Dihydroxyacetone kinase 1-like, putative (Tc00.1047053503983.20) in Trypanosoma cruzi

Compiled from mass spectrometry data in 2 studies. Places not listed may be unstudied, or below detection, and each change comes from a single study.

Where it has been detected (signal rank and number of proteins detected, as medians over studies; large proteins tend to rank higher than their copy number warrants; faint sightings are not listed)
cultured cells [no. 1100 of 3300 (1 study)]
epimastigotes [no. 3100 of 7500 (1 study)]

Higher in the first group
metacyclic trypomastigotes vs epimastigotes, in Trypanosoma cruzi Sylvio X10 metacyclic trypomastigotes purified from culture vs Trypanosoma cruzi Sylvio X10 epimastigotes from axenic culture: 1.6-fold (n=4)
cell-derived trypomastigotes vs epimastigotes, in Trypanosoma cruzi Sylvio X10 cell culture-derived trypomastigotes from infected H9-C2 cardiomyocyte cultures vs Trypanosoma cruzi Sylvio X10 epimastigotes from axenic culture: 12-fold (n=4)

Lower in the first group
amastigotes vs epimastigotes, in Trypanosoma cruzi Sylvio X10 amastigotes purified from infected H9-C2 cardiomyocyte cultures vs Trypanosoma cruzi Sylvio X10 epimastigotes from axenic culture: 1.5-fold (n=4)